== PP_3367 Serine aminopeptidase S33 domain-containing protein in Pseudomonas putida ==

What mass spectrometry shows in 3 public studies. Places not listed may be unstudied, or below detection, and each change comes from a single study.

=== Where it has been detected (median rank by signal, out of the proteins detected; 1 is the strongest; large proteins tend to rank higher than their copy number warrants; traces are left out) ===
cultured cells [#1700 of 2600 (1 study)]

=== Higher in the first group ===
gacA deletion vs parent strain — engineered Pseudomonas putida KT2440 strain 2162 cells — 2x (n=4)

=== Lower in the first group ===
0.5 uM PQQ vs DMSO, start-phase culture — Pseudomonas putida KT2440 cells — 1.8x (n=4)